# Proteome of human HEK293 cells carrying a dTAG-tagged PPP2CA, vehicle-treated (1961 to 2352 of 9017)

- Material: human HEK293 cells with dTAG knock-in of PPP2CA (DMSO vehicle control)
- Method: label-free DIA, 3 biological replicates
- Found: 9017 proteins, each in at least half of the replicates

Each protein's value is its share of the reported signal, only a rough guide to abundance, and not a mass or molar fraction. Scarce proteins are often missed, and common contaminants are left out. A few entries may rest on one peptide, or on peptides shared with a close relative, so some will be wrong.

1961. NNT (NAD(P) transhydrogenase, mitochondrial): 60 ppm
1962. COPS3 (COP9 signalosome complex subunit 3): 60 ppm
1963. MPDU1 (Mannose-P-dolichol utilization defect 1 protein): 60 ppm
1964. CKAP2 (Cytoskeleton-associated protein 2): 60 ppm
1965. DARS2 (Aspartate--tRNA ligase, mitochondrial): 60 ppm
1966. POLR1G (DNA-directed RNA polymerase I subunit RPA34): 60 ppm
1967. USP11 (Ubiquitin carboxyl-terminal hydrolase 11): 60 ppm
1968. TEX2 (Testis-expressed protein 2): 60 ppm
1969. NEK9 (Serine/threonine-protein kinase Nek9): 60 ppm
1970. LAMTOR3 (Ragulator complex protein LAMTOR3): 60 ppm
1971. TUBA1A/TUBA3C/TUBA3D/… (Tubulin alpha-1A chain): 60 ppm
1972. GTF3C4 (General transcription factor 3C polypeptide 4): 60 ppm
1973. RTL8C: 60 ppm
1974. HMBS (Porphobilinogen deaminase): 60 ppm
1975. GLYR1 (Cytokine-like nuclear factor N-PAC): 60 ppm
1976. XPO7 (Exportin-7): 59 ppm
1977. EXOSC2 (Exosome complex component RRP4): 59 ppm
1978. EMC7 (Endoplasmic reticulum membrane protein complex subunit 7): 59 ppm
1979. APOO (MICOS complex subunit MIC26): 59 ppm
1980. MYO6 (Unconventional myosin-VI): 59 ppm
1981. SPAG9 (C-Jun-amino-terminal kinase-interacting protein 4): 59 ppm
1982. SYNJ2BP (Synaptojanin-2-binding protein): 59 ppm
1983. CFAP20 (Cilia- and flagella-associated protein 20): 59 ppm
1984. CASK (Peripheral plasma membrane protein CASK): 59 ppm
1985. SZT2 (KICSTOR complex protein SZT2): 59 ppm
1986. NAA20 (N-alpha-acetyltransferase 20): 59 ppm
1987. GCLM (Glutamate--cysteine ligase regulatory subunit): 59 ppm
1988. UQCC2 (Ubiquinol-cytochrome c reductase complex assembly factor 2): 59 ppm
1989. PKN2 (Serine/threonine-protein kinase N2): 59 ppm
1990. CUL2 (Cullin-2): 59 ppm
1991. RRP9 (U3 small nucleolar RNA-interacting protein 2): 59 ppm
1992. C20orf27: 59 ppm
1993. CLINT1 (Clathrin interactor 1): 59 ppm
1994. LSM14A (Protein LSM14 homolog A): 59 ppm
1995. CUL4A/CUL4B (Cullin-4A): 59 ppm
1996. GNS (N-acetylglucosamine-6-sulfatase): 59 ppm
1997. SEPHS1 (Selenide, water dikinase 1): 59 ppm
1998. TELO2 (Telomere length regulation protein TEL2 homolog): 59 ppm
1999. GMFB (Glia maturation factor beta): 59 ppm
2000. PDHX (Pyruvate dehydrogenase protein X component, mitochondrial): 59 ppm
2001. OPA1 (Dynamin-like GTPase OPA1, mitochondrial): 58 ppm
2002. THOC3 (THO complex subunit 3): 58 ppm
2003. DHRS7 (Dehydrogenase/reductase SDR family member 7): 58 ppm
2004. ASS1 (Argininosuccinate synthase): 58 ppm
2005. NDUFA6 (NADH dehydrogenase [ubiquinone] 1 alpha subcomplex subunit 6): 58 ppm
2006. STAG1/STAG2 (Cohesin subunit SA-1): 58 ppm
2007. LIG3 (DNA ligase 3): 58 ppm
2008. HAX1 (HCLS1-associated protein X-1): 58 ppm
2009. EPS15 (Epidermal growth factor receptor substrate 15): 58 ppm
2010. CSNK1A1 (Casein kinase I isoform alpha): 58 ppm
2011. MRPL3 (Large ribosomal subunit protein uL3m): 58 ppm
2012. TUBGCP4 (Gamma-tubulin complex component 4): 58 ppm
2013. SUCLA2 (Succinate--CoA ligase [ADP-forming] subunit beta, mitochondrial): 58 ppm
2014. CAT (Catalase): 58 ppm
2015. NECAP1 (Adaptin ear-binding coat-associated protein 1): 58 ppm
2016. VPS4B (Vacuolar protein sorting-associated protein 4B): 58 ppm
2017. LAMTOR2 (Ragulator complex protein LAMTOR2): 58 ppm
2018. CIAO1 (Probable cytosolic iron-sulfur protein assembly protein CIAO1): 58 ppm
2019. NPTN (Neuroplastin): 58 ppm
2020. TIPRL (TIP41-like protein): 58 ppm
2021. FRK (Tyrosine-protein kinase FRK): 58 ppm
2022. LPCAT1 (Lysophosphatidylcholine acyltransferase 1): 58 ppm
2023. COPS7B (COP9 signalosome complex subunit 7b): 58 ppm
2024. MTARC1/MTARC2 (Mitochondrial amidoxime-reducing component 1): 58 ppm
2025. PAK1/PAK2 (Serine/threonine-protein kinase PAK 1): 58 ppm
2026. CYC1 (Cytochrome c1, heme protein, mitochondrial): 58 ppm
2027. MYO1C (Unconventional myosin-Ic): 58 ppm
2028. GCDH (Glutaryl-CoA dehydrogenase, mitochondrial): 58 ppm
2029. DCXR (L-xylulose reductase): 58 ppm
2030. CCDC6 (Coiled-coil domain-containing protein 6): 58 ppm
2031. IWS1 (Protein IWS1 homolog): 58 ppm
2032. GADD45GIP1 (Large ribosomal subunit protein mL64): 58 ppm
2033. PNPO (Pyridoxine-5'-phosphate oxidase): 58 ppm
2034. MESD (LRP chaperone MESD): 58 ppm
2035. RFC1 (Replication factor C subunit 1): 58 ppm
2036. CPSF2 (Cleavage and polyadenylation specificity factor subunit 2): 58 ppm
2037. MRPS27 (Small ribosomal subunit protein mS27): 58 ppm
2038. STAT6 (Signal transducer and activator of transcription 6): 58 ppm
2039. DCTN6 (Dynactin subunit 6): 57 ppm
2040. IMP4 (U3 small nucleolar ribonucleoprotein protein IMP4): 57 ppm
2041. HIGD1A (HIG1 domain family member 1A, mitochondrial): 57 ppm
2042. GGA1/GGA2/GGA3 (ADP-ribosylation factor-binding protein GGA1): 57 ppm
2043. RNASEH2C (Ribonuclease H2 subunit C): 57 ppm
2044. SMNDC1 (Survival of motor neuron-related-splicing factor 30): 57 ppm
2045. USP24 (Ubiquitin carboxyl-terminal hydrolase 24): 57 ppm
2046. CSTF1 (Cleavage stimulation factor subunit 1): 57 ppm
2047. HDHD3 (Haloacid dehalogenase-like hydrolase domain-containing protein 3): 57 ppm
2048. RBM34 (RNA-binding protein 34): 57 ppm
2049. NUP88 (Nuclear pore complex protein Nup88): 57 ppm
2050. CYRIB (CYFIP-related Rac1 interactor B): 57 ppm
2051. RBM26 (RNA-binding protein 26): 57 ppm
2052. ELP2 (Elongator complex protein 2): 57 ppm
2053. POLDIP2 (Polymerase delta-interacting protein 2): 57 ppm
2054. RPF2 (Ribosome production factor 2 homolog): 57 ppm
2055. LZTR1 (Leucine-zipper-like transcriptional regulator 1): 57 ppm
2056. CCDC47 (PAT complex subunit CCDC47): 57 ppm
2057. KIF11 (Kinesin-like protein KIF11): 57 ppm
2058. ISOC1 (Isochorismatase domain-containing protein 1): 57 ppm
2059. ZFYVE1 (Zinc finger FYVE domain-containing protein 1): 57 ppm
2060. PAPOLA (Poly(A) polymerase alpha): 57 ppm
2061. TBC1D4 (TBC1 domain family member 4): 57 ppm
2062. CDCA8 (Borealin): 57 ppm
2063. DNTTIP2 (Deoxynucleotidyltransferase terminal-interacting protein 2): 56 ppm
2064. TPD52 (Tumor protein D52): 56 ppm
2065. ARFIP1 (Arfaptin-1): 56 ppm
2066. DPH2 (2-(3-amino-3-carboxypropyl)histidine synthase subunit 2): 56 ppm
2067. MRPL41 (Large ribosomal subunit protein mL41): 56 ppm
2068. CYB5A (Cytochrome b5): 56 ppm
2069. MPST (3-mercaptopyruvate sulfurtransferase): 56 ppm
2070. GOLPH3 (Golgi phosphoprotein 3): 56 ppm
2071. SH3GLB1 (Endophilin-B1): 56 ppm
2072. TACO1 (Translational activator of cytochrome c oxidase 1): 56 ppm
2073. RPUSD2 (Pseudouridylate synthase RPUSD2): 56 ppm
2074. TNPO2 (Transportin-2): 56 ppm
2075. ABI1 (Abl interactor 1): 56 ppm
2076. HDHD5 (Haloacid dehalogenase-like hydrolase domain-containing 5): 56 ppm
2077. ELP1 (Elongator complex protein 1): 56 ppm
2078. ME2 (NAD-dependent malic enzyme, mitochondrial): 56 ppm
2079. DPYSL3 (Dihydropyrimidinase-related protein 3): 56 ppm
2080. OSBPL9 (Oxysterol-binding protein-related protein 9): 56 ppm
2081. TUBGCP3 (Gamma-tubulin complex component 3): 56 ppm
2082. DDX20 (Probable ATP-dependent RNA helicase DDX20): 56 ppm
2083. ERI1 (3'-5' exoribonuclease 1): 56 ppm
2084. PPP1R2 (Protein phosphatase inhibitor 2): 56 ppm
2085. HDGFL2 (Hepatoma-derived growth factor-related protein 2): 56 ppm
2086. BRD2 (Bromodomain-containing protein 2): 56 ppm
2087. DUS3L (tRNA-dihydrouridine(47) synthase [NAD(P)(+)]-like): 56 ppm
2088. TSNAX (Translin-associated protein X): 56 ppm
2089. PCBD1 (Pterin-4-alpha-carbinolamine dehydratase): 56 ppm
2090. HECTD1 (E3 ubiquitin-protein ligase HECTD1): 56 ppm
2091. STXBP3 (Syntaxin-binding protein 3): 56 ppm
2092. ZC3HC1 (Zinc finger C3HC-type protein 1): 56 ppm
2093. GPCPD1 (Glycerophosphocholine phosphodiesterase GPCPD1): 56 ppm
2094. AFG3L2/ANK2 (Mitochondrial inner membrane m-AAA protease component AFG3L2): 56 ppm
2095. TMEM11 (Transmembrane protein 11, mitochondrial): 55 ppm
2096. WDHD1 (WD repeat and HMG-box DNA-binding protein 1): 55 ppm
2097. DYNC1LI2 (Cytoplasmic dynein 1 light intermediate chain 2): 55 ppm
2098. MAP1B (Microtubule-associated protein 1B): 55 ppm
2099. ACBD3 (Golgi resident protein GCP60): 55 ppm
2100. SARS2 (Serine--tRNA ligase, mitochondrial): 55 ppm
2101. SPATA5: 55 ppm
2102. MAP2K4 (Dual specificity mitogen-activated protein kinase kinase 4): 55 ppm
2103. AAMP (Angio-associated migratory cell protein): 55 ppm
2104. QTRT2 (Queuine tRNA-ribosyltransferase accessory subunit 2): 55 ppm
2105. LIMA1 (LIM domain and actin-binding protein 1): 55 ppm
2106. AK3 (GTP:AMP phosphotransferase AK3, mitochondrial): 55 ppm
2107. MEA1 (Male-enhanced antigen 1): 55 ppm
2108. TERF2IP (Telomeric repeat-binding factor 2-interacting protein 1): 55 ppm
2109. PTCD3 (Small ribosomal subunit protein mS39): 55 ppm
2110. NDUFA2 (NADH dehydrogenase [ubiquinone] 1 alpha subcomplex subunit 2): 55 ppm
2111. DHX16 (Pre-mRNA-splicing factor ATP-dependent RNA helicase DHX16): 55 ppm
2112. HMGN5 (High mobility group nucleosome-binding domain-containing protein 5): 55 ppm
2113. ABHD10 (Palmitoyl-protein thioesterase ABHD10, mitochondrial): 55 ppm
2114. NUFIP2 (FMR1-interacting protein NUFIP2): 55 ppm
2115. ALDH3A2 (Aldehyde dehydrogenase family 3 member A2): 55 ppm
2116. MRPL13 (Large ribosomal subunit protein uL13m): 55 ppm
2117. NMD3 (60S ribosomal export protein NMD3): 55 ppm
2118. IDH3B (Isocitrate dehydrogenase [NAD] subunit beta, mitochondrial): 55 ppm
2119. BTF3L4 (Transcription factor BTF3 homolog 4): 55 ppm
2120. MRPL28 (Large ribosomal subunit protein bL28m): 55 ppm
2121. NUP133 (Nuclear pore complex protein Nup133): 55 ppm
2122. SLC7A1 (High affinity cationic amino acid transporter 1): 55 ppm
2123. GINS2 (DNA replication complex GINS protein PSF2): 55 ppm
2124. PLSCR1 (Phospholipid scramblase 1): 55 ppm
2125. KTN1 (Kinectin): 54 ppm
2126. DVL1/DVL2/DVL3 (Segment polarity protein dishevelled homolog DVL-1): 54 ppm
2127. LSM12 (Protein LSM12): 54 ppm
2128. SAR1B (Small COPII coat GTPase SAR1B): 54 ppm
2129. NENF (Neudesin): 54 ppm
2130. LARP4 (La-related protein 4): 54 ppm
2131. TOMM5 (Mitochondrial import receptor subunit TOM5 homolog): 54 ppm
2132. TIMM9 (Mitochondrial import inner membrane translocase subunit Tim9): 54 ppm
2133. NCKAP1 (Nck-associated protein 1): 54 ppm
2134. DCUN1D1 (DCN1-like protein 1): 54 ppm
2135. DNASE2 (Deoxyribonuclease-2-alpha): 54 ppm
2136. IGBP1 (Immunoglobulin-binding protein 1): 54 ppm
2137. BROX (BRO1 domain-containing protein BROX): 54 ppm
2138. DNAJC10 (DnaJ homolog subfamily C member 10): 54 ppm
2139. SNX6 (Sorting nexin-6): 54 ppm
2140. ASCC2 (Activating signal cointegrator 1 complex subunit 2): 54 ppm
2141. RPL22L1 (Ribosomal protein eL22-like): 54 ppm
2142. RAB23 (Ras-related protein Rab-23): 54 ppm
2143. RNF126 (E3 ubiquitin-protein ligase RNF126): 54 ppm
2144. CDC73 (Parafibromin): 54 ppm
2145. CCDC9 (Coiled-coil domain-containing protein 9): 54 ppm
2146. TRAM1 (Translocating chain-associated membrane protein 1): 54 ppm
2147. NTPCR (Cancer-related nucleoside-triphosphatase): 54 ppm
2148. NCSTN (Nicastrin): 54 ppm
2149. NUDCD1 (NudC domain-containing protein 1): 54 ppm
2150. RAB9A/RAB9B (Ras-related protein Rab-9A): 54 ppm
2151. BUD31 (Protein BUD31 homolog): 54 ppm
2152. DDX24 (ATP-dependent RNA helicase DDX24): 54 ppm
2153. CDK12/CDK13 (Cyclin-dependent kinase 12): 54 ppm
2154. GPX1 (Glutathione peroxidase 1): 54 ppm
2155. TSR2 (Pre-rRNA-processing protein TSR2 homolog): 54 ppm
2156. PRKAG1 (5'-AMP-activated protein kinase subunit gamma-1): 54 ppm
2157. IST1 (IST1 homolog): 54 ppm
2158. C9orf64: 54 ppm
2159. NCOA5 (Nuclear receptor coactivator 5): 53 ppm
2160. ARF5 (ADP-ribosylation factor 5): 53 ppm
2161. UBL4A (Ubiquitin-like protein 4A): 53 ppm
2162. GTF3C1 (General transcription factor 3C polypeptide 1): 53 ppm
2163. TCP11L1 (T-complex protein 11-like protein 1): 53 ppm
2164. MZT1 (Mitotic-spindle organizing protein 1): 53 ppm
2165. GGH (Gamma-glutamyl hydrolase): 53 ppm
2166. ILVBL (2-hydroxyacyl-CoA lyase 2): 53 ppm
2167. SGPP1 (Sphingosine-1-phosphate phosphatase 1): 53 ppm
2168. ARMC6 (Armadillo repeat-containing protein 6): 53 ppm
2169. TMED7 (Transmembrane emp24 domain-containing protein 7): 53 ppm
2170. CHD1L (Chromodomain-helicase-DNA-binding protein 1-like): 53 ppm
2171. KRI1 (Protein KRI1 homolog): 53 ppm
2172. PRPF38A (Pre-mRNA-splicing factor 38A): 53 ppm
2173. FYCO1 (FYVE and coiled-coil domain-containing protein 1): 53 ppm
2174. UGDH (UDP-glucose 6-dehydrogenase): 53 ppm
2175. MRRF (Ribosome-recycling factor, mitochondrial): 53 ppm
2176. HSPA13 (Heat shock 70 kDa protein 13): 53 ppm
2177. TMEM205 (Transmembrane protein 205): 53 ppm
2178. MSX2 (Homeobox protein MSX-2): 53 ppm
2179. NOL6 (Nucleolar protein 6): 53 ppm
2180. DCTN4 (Dynactin subunit 4): 53 ppm
2181. NUP210 (Nuclear pore membrane glycoprotein 210): 53 ppm
2182. TWF1 (Twinfilin-1): 53 ppm
2183. BAP18: 53 ppm
2184. DDX49 (Probable ATP-dependent RNA helicase DDX49): 53 ppm
2185. APIP (Methylthioribulose-1-phosphate dehydratase): 53 ppm
2186. PVR (Poliovirus receptor): 53 ppm
2187. MELTF (Melanotransferrin): 52 ppm
2188. FLOT1 (Flotillin-1): 52 ppm
2189. TRRAP (Transformation/transcription domain-associated protein): 52 ppm
2190. GTF2A1 (Transcription initiation factor IIA subunit 1): 52 ppm
2191. FBXL12 (F-box/LRR-repeat protein 12): 52 ppm
2192. HEY1 (Hairy/enhancer-of-split related with YRPW motif protein 1): 52 ppm
2193. HEBP2 (Heme-binding protein 2): 52 ppm
2194. CUSTOS (Protein CUSTOS): 52 ppm
2195. TAF5 (Transcription initiation factor TFIID subunit 5): 52 ppm
2196. COTL1 (Coactosin-like protein): 52 ppm
2197. HSPB11: 52 ppm
2198. EXOSC10 (Exosome complex component 10): 52 ppm
2199. DDX50 (ATP-dependent RNA helicase DDX50): 52 ppm
2200. GYS1 (Glycogen [starch] synthase, muscle): 52 ppm
2201. WDR48 (WD repeat-containing protein 48): 52 ppm
2202. RPAP3 (RNA polymerase II-associated protein 3): 52 ppm
2203. PRPF38B (Pre-mRNA-splicing factor 38B): 52 ppm
2204. FHIT (Bis(5'-adenosyl)-triphosphatase): 52 ppm
2205. SEC23IP (SEC23-interacting protein): 52 ppm
2206. CENPV (Centromere protein V): 52 ppm
2207. PRMT3 (Protein arginine N-methyltransferase 3): 52 ppm
2208. CAPN1 (Calpain-1 catalytic subunit): 52 ppm
2209. SART1 (U4/U6.U5 tri-snRNP-associated protein 1): 52 ppm
2210. NUP58 (Nucleoporin p58/p45): 52 ppm
2211. DCUN1D5 (DCN1-like protein 5): 52 ppm
2212. BCAT2 (Branched-chain-amino-acid aminotransferase, mitochondrial): 52 ppm
2213. OSBP2 (Oxysterol-binding protein 2): 51 ppm
2214. GMPPB (Mannose-1-phosphate guanylyltransferase catalytic subunit beta): 51 ppm
2215. POLR2G (DNA-directed RNA polymerase II subunit RPB7): 51 ppm
2216. CUL5 (Cullin-5): 51 ppm
2217. CRLF3 (Cytokine receptor-like factor 3): 51 ppm
2218. FYTTD1 (UAP56-interacting factor): 51 ppm
2219. TK1 (Thymidine kinase, cytosolic): 51 ppm
2220. VPS45 (Vacuolar protein sorting-associated protein 45): 51 ppm
2221. GTF2F1 (General transcription factor IIF subunit 1): 51 ppm
2222. GNA11 (Guanine nucleotide-binding protein subunit alpha-11): 51 ppm
2223. AKAP8L (A-kinase anchor protein 8-like): 51 ppm
2224. NDUFA12 (NADH dehydrogenase [ubiquinone] 1 alpha subcomplex subunit 12): 51 ppm
2225. GET4 (Golgi to ER traffic protein 4 homolog): 51 ppm
2226. TXNL4A (Thioredoxin-like protein 4A): 51 ppm
2227. SCML2 (Sex comb on midleg-like protein 2): 51 ppm
2228. TBCE (Tubulin-specific chaperone E): 51 ppm
2229. DCTD (Deoxycytidylate deaminase): 51 ppm
2230. OTUD6B (Deubiquitinase OTUD6B): 51 ppm
2231. SAMHD1 (Deoxynucleoside triphosphate triphosphohydrolase SAMHD1): 51 ppm
2232. NDUFB9 (NADH dehydrogenase [ubiquinone] 1 beta subcomplex subunit 9): 51 ppm
2233. FERMT2 (Fermitin family homolog 2): 51 ppm
2234. IDH2 (Isocitrate dehydrogenase [NADP], mitochondrial): 51 ppm
2235. NELFCD (Negative elongation factor C/D): 51 ppm
2236. LARS2 (Leucine--tRNA ligase, mitochondrial): 50 ppm
2237. SUPT4H1 (Transcription elongation factor SPT4): 50 ppm
2238. CD2BP2 (CD2 antigen cytoplasmic tail-binding protein 2): 50 ppm
2239. ANKFY1 (Rabankyrin-5): 50 ppm
2240. JMJD6 (Bifunctional arginine demethylase and lysyl-hydroxylase JMJD6): 50 ppm
2241. ZC3H14 (Zinc finger CCCH domain-containing protein 14): 50 ppm
2242. CHAF1A (Chromatin assembly factor 1 subunit A): 50 ppm
2243. RPS6KA3 (Ribosomal protein S6 kinase alpha-3): 50 ppm
2244. ADD3 (Gamma-adducin): 50 ppm
2245. PLOD2 (Procollagen-lysine,2-oxoglutarate 5-dioxygenase 2): 50 ppm
2246. PPCS (Phosphopantothenate--cysteine ligase): 50 ppm
2247. ESS2 (Splicing factor ESS-2 homolog): 50 ppm
2248. RABGGTA (Geranylgeranyl transferase type-2 subunit alpha): 50 ppm
2249. ATAD3B (ATPase family AAA domain-containing protein 3B): 50 ppm
2250. PRKAA1 (5'-AMP-activated protein kinase catalytic subunit alpha-1): 50 ppm
2251. TRIM25 (E3 ubiquitin/ISG15 ligase TRIM25): 50 ppm
2252. FXR2 (RNA-binding protein FXR2): 50 ppm
2253. MRPS31 (Small ribosomal subunit protein mS31): 50 ppm
2254. GALM (Galactose mutarotase): 50 ppm
2255. SRPRA (Signal recognition particle receptor subunit alpha): 50 ppm
2256. ZCCHC8 (Zinc finger CCHC domain-containing protein 8): 50 ppm
2257. HK2 (Hexokinase-2): 50 ppm
2258. CWF19L1 (CWF19-like protein 1): 50 ppm
2259. PURA (Transcriptional activator protein Pur-alpha): 50 ppm
2260. MMTAG2 (Multiple myeloma tumor-associated protein 2): 50 ppm
2261. TCAF2 (TRPM8 channel-associated factor 2): 50 ppm
2262. PRKRA (Interferon-inducible double-stranded RNA-dependent protein kinase activator A): 50 ppm
2263. HGH1 (Protein HGH1 homolog): 50 ppm
2264. PPP1R14B (Protein phosphatase 1 regulatory subunit 14B): 50 ppm
2265. SAP30BP (SAP30-binding protein): 50 ppm
2266. SF3B4 (Splicing factor 3B subunit 4): 50 ppm
2267. CNP (2',3'-cyclic-nucleotide 3'-phosphodiesterase): 50 ppm
2268. TM9SF4 (Transmembrane 9 superfamily member 4): 50 ppm
2269. ZBTB10 (Zinc finger and BTB domain-containing protein 10): 50 ppm
2270. DUSP3 (Dual specificity protein phosphatase 3): 50 ppm
2271. WRNIP1 (ATPase WRNIP1): 50 ppm
2272. GABARAP (Gamma-aminobutyric acid receptor-associated protein): 50 ppm
2273. TRPC4/TRPC5 (Short transient receptor potential channel 4): 50 ppm
2274. FLNC (Filamin-C): 50 ppm
2275. MRPL21 (Large ribosomal subunit protein bL21m): 50 ppm
2276. YRDC (Threonylcarbamoyl-AMP synthase): 50 ppm
2277. MRI1 (Methylthioribose-1-phosphate isomerase): 50 ppm
2278. BDH2 (Dehydrogenase/reductase SDR family member 6): 50 ppm
2279. SEPTIN8 (Septin-8): 50 ppm
2280. UTP15 (U3 small nucleolar RNA-associated protein 15 homolog): 50 ppm
2281. TPD52L1 (Tumor protein D53): 50 ppm
2282. LSM8 (U6 snRNA-associated Sm-like protein LSm8): 50 ppm
2283. RAB8A (Ras-related protein Rab-8A): 49 ppm
2284. CNOT3 (CCR4-NOT transcription complex subunit 3): 49 ppm
2285. ACADSB (Short/branched chain specific acyl-CoA dehydrogenase, mitochondrial): 49 ppm
2286. HTT (Huntingtin): 49 ppm
2287. XPO4 (Exportin-4): 49 ppm
2288. ANAPC7 (Anaphase-promoting complex subunit 7): 49 ppm
2289. LLGL1 (Lethal(2) giant larvae protein homolog 1): 49 ppm
2290. CPSF1 (Cleavage and polyadenylation specificity factor subunit 1): 49 ppm
2291. RPS19BP1 (Active regulator of SIRT1): 49 ppm
2292. NDUFB8 (NADH dehydrogenase [ubiquinone] 1 beta subcomplex subunit 8, mitochondrial): 49 ppm
2293. POLR1B (DNA-directed RNA polymerase I subunit RPA2): 49 ppm
2294. UTP6 (U3 small nucleolar RNA-associated protein 6 homolog): 49 ppm
2295. LPP (Lipoma-preferred partner): 49 ppm
2296. LZIC (Protein LZIC): 49 ppm
2297. RIOK1 (Serine/threonine-protein kinase RIO1): 49 ppm
2298. NDUFV2 (NADH dehydrogenase [ubiquinone] flavoprotein 2, mitochondrial): 49 ppm
2299. UBE2O ((E3-independent) E2 ubiquitin-conjugating enzyme): 49 ppm
2300. ZPR1 (Zinc finger protein ZPR1): 49 ppm
2301. MYO1B (Unconventional myosin-Ib): 49 ppm
2302. ALCAM (CD166 antigen): 49 ppm
2303. BRD3/BRD4 (Bromodomain-containing protein 3): 49 ppm
2304. SNX1 (Sorting nexin-1): 49 ppm
2305. CTBP2 (C-terminal-binding protein 2): 49 ppm
2306. FBXO22 (F-box only protein 22): 49 ppm
2307. GPHN (Gephyrin): 49 ppm
2308. ARL2 (ADP-ribosylation factor-like protein 2): 49 ppm
2309. EIF4E2 (Eukaryotic translation initiation factor 4E type 2): 49 ppm
2310. FYN/SRC/YES1 (Tyrosine-protein kinase Fyn): 49 ppm
2311. DPY30 (Protein dpy-30 homolog): 49 ppm
2312. NUDT3 (Diphosphoinositol polyphosphate phosphohydrolase 1): 49 ppm
2313. ACAD11 (Acyl-CoA dehydrogenase family member 11): 49 ppm
2314. LIN28B (Protein lin-28 homolog B): 49 ppm
2315. LRRC8C/LRRC8E (Volume-regulated anion channel subunit LRRC8C): 49 ppm
2316. PRIM1 (DNA primase small subunit): 49 ppm
2317. MRPL19 (Large ribosomal subunit protein bL19m): 49 ppm
2318. DCK (Deoxycytidine kinase): 48 ppm
2319. ERLEC1 (Endoplasmic reticulum lectin 1): 48 ppm
2320. LRWD1 (Leucine-rich repeat and WD repeat-containing protein 1): 48 ppm
2321. PMM1/PMM2 (Phosphomannomutase 1): 48 ppm
2322. POLE3 (DNA polymerase epsilon subunit 3): 48 ppm
2323. RBPJ (Recombining binding protein suppressor of hairless): 48 ppm
2324. IPO8 (Importin-8): 48 ppm
2325. SNAPIN (SNARE-associated protein Snapin): 48 ppm
2326. SCAF8 (SR-related and CTD-associated factor 8): 48 ppm
2327. FKBP8 (Peptidyl-prolyl cis-trans isomerase FKBP8): 48 ppm
2328. STK25/STK26 (Serine/threonine-protein kinase 25): 48 ppm
2329. TXNDC9 (Thioredoxin domain-containing protein 9): 48 ppm
2330. PPM1A/PPM1B (Protein phosphatase 1A): 48 ppm
2331. MGST3 (Glutathione S-transferase 3, mitochondrial): 48 ppm
2332. MRPL1 (Large ribosomal subunit protein uL1m): 48 ppm
2333. PTK7 (Inactive tyrosine-protein kinase 7): 48 ppm
2334. MRPL46 (Large ribosomal subunit protein mL46): 48 ppm
2335. NLE1 (Notchless protein homolog 1): 48 ppm
2336. DDI2 (Protein DDI1 homolog 2): 48 ppm
2337. ATG3 (Ubiquitin-like-conjugating enzyme ATG3): 48 ppm
2338. BID (BH3-interacting domain death agonist): 48 ppm
2339. GOPC (Golgi-associated PDZ and coiled-coil motif-containing protein): 48 ppm
2340. MAPK14 (Mitogen-activated protein kinase 14): 48 ppm
2341. PTDSS1 (Phosphatidylserine synthase 1): 48 ppm
2342. HEBP1 (Heme-binding protein 1): 48 ppm
2343. CNOT9 (CCR4-NOT transcription complex subunit 9): 48 ppm
2344. AKT1/AKT2/AKT3 (RAC-alpha serine/threonine-protein kinase): 48 ppm
2345. PLSCR3 (Phospholipid scramblase 3): 48 ppm
2346. FSD1 (Fibronectin type III and SPRY domain-containing protein 1): 48 ppm
2347. FERMT1/FERMT2 (Fermitin family homolog 1): 48 ppm
2348. CSNK1E (Casein kinase I isoform epsilon): 48 ppm
2349. PHC2 (Polyhomeotic-like protein 2): 48 ppm
2350. HELLS (Lymphoid-specific helicase): 48 ppm
2351. GMDS (GDP-mannose 4,6 dehydratase): 48 ppm
2352. MBD3 (Methyl-CpG-binding domain protein 3): 48 ppm